rnc (Ribonuclease 3), Escherichia coli

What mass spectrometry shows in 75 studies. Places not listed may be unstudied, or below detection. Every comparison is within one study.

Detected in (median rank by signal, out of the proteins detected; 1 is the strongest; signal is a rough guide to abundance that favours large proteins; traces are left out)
* cultured cells (Escherichia coli with Escherichia phage hildybeyeler) [rank 220 of 2400 (1 study)]
* cultured cells (Escherichia coli with Escherichia virus T7) [rank 630 of 2700 (1 study)]
* cultured cells (Escherichia coli with Eggerthella lenta) [rank 510 of 1300 (1 study)]
* cultured cells [rank 610 of 1700 (62 studies, middle half 510 to 800)]
* cultured cells (Escherichia coli with Piromyces finnis) [rank 820 of 1600 (1 study)]
* adhered cells [rank 680 of 1000 (1 study)]
* biofilm [rank 980 of 2100 (2 studies, 950 to 1000)]
* SNU-C5 cells (Homo sapiens with Escherichia coli) [rank 6300 of 9100 (1 study)]

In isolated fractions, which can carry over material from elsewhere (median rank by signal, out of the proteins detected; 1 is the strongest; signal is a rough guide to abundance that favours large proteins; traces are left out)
* cultured cells, ribosomes [rank 83 of 660 (1 study)]
* cultured cells, 20S particles [rank 140 of 1100 (1 study)]
* cultured cells, membrane vesicles, gradient fraction 2 [rank 200 of 760 (1 study)]
* cultured cells, soluble fraction [rank 480 of 2100 (1 study)]
* cultured cells, insoluble fraction [rank 430 of 1600 (2 studies, 310 to 560)]
* cultured cells, soluble high molecular weight fraction [rank 500 of 1800 (1 study)]

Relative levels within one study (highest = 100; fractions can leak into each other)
* fractions of cultured cells: membrane vesicles, gradient fraction 2 100, membrane vesicles, gradient fraction 3 57, membrane vesicles, gradient fraction 11 51, membrane vesicles, gradient fraction 8 46, down to membrane vesicles, gradient fraction 5 35

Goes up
* 45 min outgrowth vs stationary phase (0 min) — Escherichia coli K-12 cells growing in LB — 2.7-fold (n=2)
* 90 min outgrowth vs stationary phase (0 min) — Escherichia coli K-12 cells growing in LB — 3.3-fold (n=2)
* 20S particles vs 30S particles, both in rneΔMTS strain — 20S particles from sucrose gradients of Escherichia coli K-12 cells vs 30S ribosomal particles from sucrose gradients of Escherichia coli K-12 cells — 5.1-fold (n=3)
* nitroxoline-resistant mutant M10 vs wild type — Escherichia coli ATCC 25922 grown to early stationary phase in Mueller-Hinton broth — 1.7-fold (n=4)
* 5x rnpA49 amplification vs rnpA49 parent, both at 40 C — Escherichia coli K-12 MG1655 cultures — 1.3-fold (n=2)
* EPEC-1 TirAA infection (2 h) vs uninfected — human SNU-C5 colorectal cancer cells — 8.8-fold (n=2)

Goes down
* early stationary phase vs exponential phase — Escherichia coli K-12 DH5α cells grown in M9LB medium — 1.3-fold (n=3)
* lyophilized vs flash-frozen cell pellets before bead-beating — cultured Escherichia coli K-12 MG1655 cells grown in LB broth — 1.8-fold (n=5)
* 0.5 mM IPTG vs no IPTG, phaB plasmid — engineered E. coli strain MX203 cultures — 1.6-fold (n=3)

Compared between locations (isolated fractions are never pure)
* outer membrane vesicles vs parent whole bacteria — Escherichia coli cultured cells — 29-fold higher (n=3)